Title: Compounds identified in hard goat's milk cheese (Capra hircus) by LC-MS/MS

Hard cheese made from goat's milk was extracted with ethanol and analysed by reverse-phase liquid chromatography with tandem mass spectrometry in positive ion mode. Compounds were named by matching fragmentation spectra to reference libraries. Ripening breaks milk caseins down into peptides and free amino acids.

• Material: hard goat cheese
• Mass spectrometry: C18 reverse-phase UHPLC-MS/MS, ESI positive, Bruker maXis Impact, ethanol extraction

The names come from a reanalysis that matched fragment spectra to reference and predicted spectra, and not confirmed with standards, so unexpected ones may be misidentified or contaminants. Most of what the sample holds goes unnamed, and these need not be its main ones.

• Histidine
• Phe-C10:0
• pyroGlu-Pro
• Tetrahydroharman-3-carboxylic acid
• Trp-Phe
• Tryptophan
• Tyrosine
• Tyrosyl-proline

Short peptides such as pyroGlu-Pro, Tyr-Pro and Trp-Phe point to casein proteolysis during ripening. Tetrahydroharman-3-carboxylic acid is a beta-carboline formed from tryptophan in fermented foods.